**N-Butyrylglycine**

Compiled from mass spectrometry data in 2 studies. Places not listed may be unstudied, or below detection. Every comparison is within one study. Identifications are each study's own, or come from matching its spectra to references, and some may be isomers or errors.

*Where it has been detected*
* blood serum (Mus musculus) | 1 study
* blood serum (Mus musculus with Bacteroides thetaiotaomicron with Collinsella aerofaciens with Eubacterium rectale with Parabacteroides distasonis with Edwardsiella tarda) | 1 study
* blood serum (Mus musculus with Bacteroides thetaiotaomicron with Collinsella aerofaciens with Eubacterium rectale with Parabacteroides distasonis with Edwardsiella tarda with Clostridium sporogenes) | 1 study
* blood serum (Mus musculus with Bacteroides thetaiotaomicron) | 1 study
* blood serum (Mus musculus with Clostridium sporogenes) | 1 study
* urine (Mus musculus with Bacteroides thetaiotaomicron) | 1 study
* urine (Mus musculus with Clostridium sporogenes) | 1 study
* urine (Mus musculus with Anaerostipes sp.) | 1 study
* urine (Mus musculus with Citrobacter portucalensis) | 1 study
* blood serum (Mus musculus with Citrobacter portucalensis) | 1 study
* urine (Mus musculus) | 1 study
* urine (Mus musculus with Bacteroides thetaiotaomicron with Collinsella aerofaciens with Eubacterium rectale with Parabacteroides distasonis with Edwardsiella tarda) | 1 study
* urine (Mus musculus with Bacteroides thetaiotaomicron with Collinsella aerofaciens with Eubacterium rectale with Parabacteroides distasonis with Edwardsiella tarda with Clostridium sporogenes) | 1 study
* liver (Mus musculus) | 1 study

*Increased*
* serum of adult male Swiss Webster mice | six-member bacterial community vs germ-free | 1.7-fold (n=5)
* liver of adult male C57BL/6J mice | 24 h fasted vs fed, both saline-treated | 3.3-fold (n=4)

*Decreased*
* liver of adult male C57BL/6J mice | CSF1-Fc vs saline, both after 24 h fast | 1.7-fold (n=4)